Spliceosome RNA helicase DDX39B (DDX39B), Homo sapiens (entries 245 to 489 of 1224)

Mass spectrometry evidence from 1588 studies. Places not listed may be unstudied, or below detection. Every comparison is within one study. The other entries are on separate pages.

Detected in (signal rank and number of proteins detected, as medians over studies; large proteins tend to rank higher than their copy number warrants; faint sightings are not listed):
Flp-In 293 cells: rank 310 of 7700 (1 study)
teratoma: rank 210 of 3400 (1 study)
HPDE cells: rank 180 of 2500 (1 study)
NCI-H838 cells: rank 200 of 3100 (1 study)
WM-266-4 cells: rank 180 of 2500 (1 study)
SUIT-2 cells: rank 180 of 2300 (2 studies, 170 to 180)
CuFi-5 cells: rank 220 of 3700 (1 study)
LPS141 cells: rank 300 of 6600 (1 study)
T2 cells: rank 250 of 4700 (1 study)
naive B cells: rank 210 of 3300 (2 studies, 150 to 280)
adrenal gland: rank 290 of 6300 (3 studies, 140 to 1000)
ARPE-19 cells: rank 300 of 6600 (2 studies, 270 to 340)
CD8+ T cells: rank 180 of 2400 (4 studies, 91 to 260)
colorectal tumor: rank 240 of 4000 (5 studies, 190 to 840)
A2780 cells: rank 290 of 6100 (4 studies, 100 to 1100)
Hs 766T cells: rank 180 of 2400 (2 studies, 170 to 200)
A549 cells (Homo sapiens with Influenza B virus): rank 280 of 5300 (1 study)
HFFF-TERT fibroblasts (Homo sapiens with Human betaherpesvirus 5): rank 320 of 7000 (2 studies, 180 to 460)
GP2d cells: rank 300 of 6200 (1 study)
breast tumor: rank 230 of 3700 (8 studies, middle half 160 to 430)
HBLAK cells: rank 190 of 2400 (1 study)
iPSC-derived cardioids: rank 260 of 4600 (1 study)
HMC3 cells: rank 340 of 8100 (2 studies, 150 to 540)
NLF cells: rank 230 of 3600 (1 study)
skin tumor: rank 230 of 3500 (2 studies, 99 to 360)
frontal lobe: rank 210 of 3000 (1 study)
midbrain organoids: rank 260 of 4400 (2 studies, 150 to 360)
MCF-7 cells: rank 250 of 4200 (36 studies, middle half 140 to 450)
BT-549 cells: rank 300 of 5900 (4 studies, 120 to 430)
keratinocytes: rank 250 of 4100 (6 studies, 170 to 330)
colorectal cancer organoids: rank 270 of 4600 (4 studies, 180 to 1100)
Capan-2 cells: rank 190 of 2400 (3 studies, 160 to 200)
UPMM2 cells: rank 220 of 3000 (1 study)
ovarian carcinoma: rank 260 of 4400 (1 study)
PC-3 cells: rank 300 of 5800 (10 studies, middle half 230 to 720)
kidney tubular epithelial cells: rank 380 of 9200 (1 study)
skin organoid epidermis: rank 330 of 7100 (1 study)
RD cells: rank 350 of 7700 (2 studies, 200 to 500)
Panc 10.05 cells: rank 300 of 5500 (1 study)
pancreatic ductal adenocarcinoma xenograft (Homo sapiens with Mus musculus): rank 210 of 2800 (1 study)
HaCaT cells (Homo sapiens with Human alphaherpesvirus 1): rank 310 of 5800 (1 study)
dental pulp stem cells: rank 270 of 4400 (1 study)
NCI-H1568 cells: rank 340 of 7200 (1 study)
NT2 cells: rank 320 of 6100 (2 studies, 310 to 320)
ABC-1 cells: rank 230 of 3300 (1 study)
Huh-7 Lunet cells: rank 210 of 2700 (1 study)
HPAC cells: rank 200 of 2400 (3 studies, 170 to 380)
RPTEC/TERT1 cells: rank 240 of 3300 (2 studies, 200 to 270)
QBI-293 cells: rank 340 of 7000 (1 study)
Kasumi-1 cells: rank 270 of 4500 (3 studies, 150 to 620)
H1944 cells: rank 210 of 2700 (1 study)
BeWo b30 cells: rank 260 of 4000 (1 study)
hepatic progenitor cells: rank 240 of 3400 (1 study)
H4 neuroglioma cells: rank 240 of 3500 (1 study)
SW1710 cells: rank 210 of 2500 (1 study)
SK-MEL-239 cells: rank 280 of 4700 (1 study)
CFPAC-1 cells: rank 190 of 2200 (2 studies, 180 to 200)
iPSC-derived cardiomyocyte differentiation culture: rank 270 of 4400 (1 study)
dermal lymphatic endothelial cells: rank 280 of 4600 (1 study)
HFE cells: rank 170 of 1700 (1 study)
honeycomb cyst airway: rank 250 of 3500 (1 study)
MDA-MB-231 cells: rank 270 of 4100 (40 studies, middle half 200 to 480)
K029A cells: rank 350 of 6600 (1 study)
OCI-Ly1 cells: rank 380 of 7900 (1 study)
intestinal epithelial cell monolayers: rank 320 of 5500 (1 study)
Jurkat cells: rank 300 of 5000 (20 studies, middle half 160 to 510)
microglia: rank 360 of 7200 (1 study)
cardiac organoids: rank 300 of 5000 (2 studies, 220 to 390)
gingival fibroblasts (Homo sapiens with Human alphaherpesvirus 1): rank 310 of 5200 (1 study)
OE19 cells: rank 250 of 3200 (1 study)
mammary xenograft tumor (Homo sapiens with Mus musculus): rank 390 of 8100 (1 study)
VM-Cub-1 cells: rank 210 of 2400 (1 study)
HCC38 cells: rank 140 of 960 (1 study)
retinal pigment epithelium: rank 370 of 7100 (1 study)
OCI-AML2 cells: rank 320 of 5200 (2 studies, 200 to 440)
cortical plate: rank 220 of 2600 (1 study)
MCF7-TR cells: rank 250 of 3100 (1 study)
U251 cells: rank 320 of 5400 (3 studies, 210 to 530)
AML cells: rank 340 of 5800 (4 studies, 270 to 600)
Patu-T cells: rank 230 of 2800 (1 study)
pancreas: rank 270 of 3600 (6 studies, 120 to 890)
iPSC-derived cardiomyocytes: rank 250 of 3300 (7 studies, 71 to 640)
H226 cells: rank 250 of 3100 (1 study)
BxPC-3 cells: rank 260 of 3300 (3 studies, 170 to 260)
bone marrow plasma cells: rank 310 of 4900 (2 studies, 270 to 360)
T47D cells: rank 290 of 4300 (8 studies, middle half 220 to 520)
iPSC-derived retinal pigment epithelium: rank 390 of 7600 (1 study)
NCH82 cells: rank 230 of 2600 (1 study)
QH cells: rank 270 of 3500 (1 study)
colon organoids: rank 260 of 3300 (3 studies, 160 to 520)
BPH1 cells: rank 180 of 1600 (1 study)
pancreatic cancer cell lines: rank 270 of 3500 (1 study)
HaCaT cells: rank 230 of 2500 (9 studies, middle half 190 to 460)
H1792 cells: rank 240 of 2900 (1 study)
adipose-derived stem cells: rank 250 of 3100 (1 study)
JSQ-3 cells: rank 260 of 3300 (1 study)
HMy2.C1R cells: rank 400 of 7700 (1 study)
neuroblastoma cells: rank 240 of 2700 (2 studies, 200 to 280)
MDA-MB-435 cells: rank 210 of 2000 (1 study)
head and neck squamous cell carcinoma tumor: rank 440 of 9200 (1 study)
skin-derived mast cells: rank 290 of 4100 (1 study)
B cells: rank 250 of 2900 (3 studies, 240 to 440)
SK-MEL-2 cells: rank 380 of 6600 (1 study)
ERα-CALUX cells: rank 320 of 4700 (1 study)
lung airway cells: rank 180 of 1500 (1 study)
jejunal mucosa: rank 380 of 6400 (1 study)
maternal-fetal contact region: rank 160 of 1200 (1 study)
MEL202 R625G-DEG cells: rank 420 of 7900 (1 study)
small airway: rank 240 of 2600 (1 study)
cortical organoids: rank 330 of 4800 (5 studies, 160 to 460)
A375 cells: rank 360 of 5600 (16 studies, middle half 200 to 690)
hepatocyte-like cells: rank 270 of 3300 (1 study)
SW480 and SW620 cells: rank 290 of 3700 (1 study)
metastatic tumor: rank 220 of 2100 (1 study)
MelJuSo cells: rank 340 of 5000 (2 studies, 150 to 530)
medulloblastoma tumor: rank 440 of 8300 (1 study)
A549 cells: rank 380 of 6200 (32 studies, middle half 250 to 530)
neural stem cells: rank 440 of 8400 (2 studies, 140 to 740)
A549 cells (Homo sapiens with Severe acute respiratory syndrome coronavirus 2): rank 310 of 4100 (4 studies, 210 to 380)
bronchial epithelial cells (Homo sapiens with Severe acute respiratory syndrome-related coronavirus): rank 360 of 5400 (1 study)
ovary: rank 290 of 3600 (2 studies, 140 to 450)
THP-1 macrophages: rank 310 of 4000 (10 studies, middle half 210 to 560)
Ishikawa cells: rank 360 of 5400 (2 studies, 240 to 480)
ventricular zone: rank 250 of 2600 (1 study)
bronchial epithelial cells (Homo sapiens with Severe acute respiratory syndrome coronavirus 2): rank 360 of 5400 (1 study)
HFF-1 cells (Homo sapiens with Monkeypox virus): rank 270 of 3000 (1 study)
RPE1 cells: rank 270 of 3000 (6 studies, 170 to 430)
skeletal muscle organoids: rank 150 of 920 (1 study)
iPSC-derived skeletal muscle cells: rank 170 of 1200 (1 study)
endometrial organoids: rank 160 of 1100 (1 study)
ChiPS4 cells: rank 310 of 3900 (1 study)
lung tumor: rank 350 of 4700 (5 studies, 260 to 1300)
articular chondrocytes: rank 430 of 7200 (1 study)
imBMEP-A cells: rank 300 of 3500 (1 study)
T cells: rank 310 of 3700 (7 studies, 220 to 1200)
Huh7 cells (Homo sapiens with Dengue virus): rank 220 of 1800 (1 study)
LS180 cells: rank 530 of 11000 (1 study)
bone marrow mesenchymal progenitor cells: rank 300 of 3500 (1 study)
Hep3B2.1-7 cells: rank 410 of 6600 (1 study)
RCC4 cells: rank 410 of 6300 (1 study)
HFFF-TERT fibroblasts: rank 420 of 6900 (2 studies, 210 to 640)
colon mucosa: rank 310 of 3700 (4 studies, 270 to 440)
Huh7 cells (Homo sapiens with Poliovirus): rank 220 of 1800 (1 study)
gingival epithelial cells: rank 170 of 1100 (1 study)
placenta: rank 210 of 1600 (3 studies, 180 to 470)
embryoid bodies: rank 440 of 7200 (1 study)
NCI-H1975 cells: rank 390 of 5500 (2 studies, 200 to 580)
SQ20B cells: rank 300 of 3200 (1 study)
adipose tissue mast cells: rank 290 of 3000 (1 study)
SCaBER cells: rank 390 of 5400 (1 study)
HFF-1 cells: rank 360 of 4700 (4 studies, 250 to 670)
A431 cells: rank 420 of 6200 (4 studies, 51 to 1100)
C-33 A cells: rank 200 of 1400 (1 study)
monocyte-derived dendritic cells: rank 240 of 2100 (1 study)
MUTZ-3 cells: rank 340 of 4200 (1 study)
HCC827 cells: rank 360 of 4500 (2 studies, 280 to 440)
KGN cells: rank 340 of 4100 (3 studies, 290 to 420)
induced hepatocytes: rank 410 of 5900 (1 study)
HFFF-TERT fibroblasts (Homo sapiens with Vaccinia virus): rank 450 of 6900 (2 studies, 220 to 680)
mammary epithelial and breast cancer cell lines: rank 350 of 4300 (1 study)
A549-hACE2 cells: rank 440 of 6700 (1 study)
SUIT-2.028 cells: rank 220 of 1700 (1 study)
hematopoietic stem cells: rank 320 of 3500 (1 study)
SK-MEL-147 cells: rank 480 of 8000 (1 study)
organotypic epidermis: rank 440 of 6700 (1 study)
iPSC-derived podocytes: rank 320 of 3400 (1 study)
MO3.13 cells: rank 230 of 1800 (4 studies, 94 to 270)
intermediate monocytes: rank 350 of 4100 (1 study)
MNT-1 cells: rank 420 of 5800 (2 studies, 180 to 660)
Calu-3 cells (Homo sapiens with Severe acute respiratory syndrome coronavirus 2): rank 470 of 7400 (4 studies, 170 to 1400)
Ramos cells: rank 370 of 4500 (5 studies, 100 to 900)
choroid plexus organoids: rank 440 of 6300 (1 study)
foreskin fibroblasts: rank 300 of 3000 (3 studies, 280 to 1100)
DU145 cells: rank 440 of 6200 (2 studies, 240 to 640)
143B cells: rank 380 of 4500 (1 study)
RT-112 cells: rank 280 of 2600 (2 studies, 180 to 390)
dermal microvascular endothelial cells: rank 460 of 6700 (2 studies, 140 to 780)
jejunal enterocytes: rank 440 of 6200 (1 study)
skin mast cells: rank 300 of 2900 (1 study)
A549-hACE2 cells (Homo sapiens with Severe acute respiratory syndrome coronavirus 2): rank 460 of 6700 (1 study)
MRC-5 cells (Homo sapiens with Simian adenovirus Y25 with Severe acute respiratory syndrome coronavirus 2): rank 440 of 5900 (1 study)
Tig120 fibroblasts: rank 340 of 3500 (1 study)
AC16 cells (Homo sapiens with Severe acute respiratory syndrome coronavirus 2): rank 380 of 4400 (1 study)
HepAD38 cells: rank 380 of 4400 (1 study)
glioblastoma stem cells: rank 310 of 2900 (2 studies, 120 to 500)
circulating osteoprogenitor cells: rank 310 of 2900 (1 study)
retina: rank 370 of 4100 (2 studies, 290 to 450)
WI-38 cells: rank 290 of 2500 (1 study)
pancreatic islets: rank 440 of 5800 (2 studies, 160 to 720)
OCI cells: rank 310 of 2900 (1 study)
prostate cancer organoids: rank 490 of 7100 (1 study)
EBC-1 cells: rank 410 of 5000 (2 studies, 220 to 600)
MDA-MB-436 cells: rank 240 of 1600 (1 study)
H1975 cells: rank 320 of 3000 (1 study)
mesenchymal stem cells: rank 400 of 4800 (4 studies, 320 to 770)
dermis: rank 290 of 2500 (2 studies, 210 to 380)
BEAS-2B cells: rank 290 of 2500 (3 studies, 200 to 300)
low-grade serous ovarian carcinoma cell lines: rank 440 of 5500 (1 study)
MCF10A cells: rank 340 of 3400 (11 studies, middle half 170 to 550)
trophectoderm stem cells: rank 330 of 3000 (1 study)
pancreatic tumor: rank 420 of 5100 (4 studies, 280 to 630)
metastatic pancreatic ductal adenocarcinoma tumor: rank 500 of 7000 (1 study)
RPMI-8226 cells: rank 420 of 4900 (3 studies, 250 to 1100)
granulosa cells: rank 380 of 4000 (4 studies, 200 to 800)
brain: rank 430 of 5100 (3 studies, 270 to 1300)
SCC13 cells: rank 400 of 4400 (1 study)
HT-29 cells: rank 510 of 7100 (6 studies, 230 to 920)
coronary artery endothelial cells: rank 380 of 3900 (4 studies, 180 to 2200)
SGBS preadipocytes: rank 310 of 2600 (1 study)
SK-N-SH cells (Homo sapiens with Severe acute respiratory syndrome coronavirus 2): rank 420 of 4600 (1 study)
meibomian gland carcinoma cells: rank 380 of 3800 (1 study)
HK-2 cells (Homo sapiens with Severe acute respiratory syndrome coronavirus 2): rank 410 of 4300 (1 study)
lymph node: rank 280 of 2000 (1 study)
gastric tumor stroma: rank 240 of 1500 (1 study)
bone marrow stromal stem cells: rank 380 of 3700 (1 study)
endothelial cells: rank 320 of 2700 (2 studies, 180 to 460)
neutrophils: rank 350 of 3100 (4 studies, 230 to 560)
synovial fibroblasts: rank 480 of 6000 (1 study)
colon goblet cells: rank 520 of 6800 (1 study)
BT-474 cells: rank 490 of 5800 (4 studies, 140 to 1700)
glioma stem cells: rank 540 of 7000 (3 studies, 220 to 1600)
craniopharyngioma: rank 380 of 3600 (1 study)
prostate tumor xenograft: rank 250 of 1500 (1 study)
neurons: rank 490 of 5800 (1 study)
RERF-LC-KJ cells: rank 370 of 3300 (1 study)
lymphoblastoid cells: rank 390 of 3600 (2 studies, 260 to 510)
D283 Med cells: rank 630 of 9600 (1 study)
U-937 cells: rank 450 of 4900 (7 studies, 130 to 1700)
skin fibroblasts: rank 410 of 4100 (9 studies, middle half 370 to 830)
pancreatic stroma: rank 480 of 5300 (1 study)
SCC61 cells: rank 370 of 3300 (1 study)
HMEC-1 cells: rank 380 of 3300 (1 study)
U-87 MG cells: rank 560 of 7400 (3 studies, 190 to 1400)
stem cell-derived cerebral organoids: rank 490 of 5600 (1 study)
nasal epithelium ALI culture: rank 430 of 4300 (1 study)
glioblastoma tumor: rank 370 of 3100 (1 study)
mobilized peripheral blood CD34+ cells: rank 600 of 8300 (1 study)
SU-DIPGXIII cells: rank 340 of 2600 (1 study)
HGEK-16 gingival keratinocytes (Homo sapiens with Aggregatibacter actinomycetemcomitans): rank 380 of 3300 (1 study)
blastocyst: rank 510 of 5800 (1 study)
LN-18 cells: rank 320 of 2300 (1 study)
aortic endothelial cells: rank 530 of 6100 (2 studies, 370 to 680)
bronchial epithelial cells: rank 460 of 4600 (2 studies, 370 to 550)
SW48 cells: rank 400 of 3400 (1 study)
BT-20 cells: rank 530 of 6000 (2 studies, 130 to 930)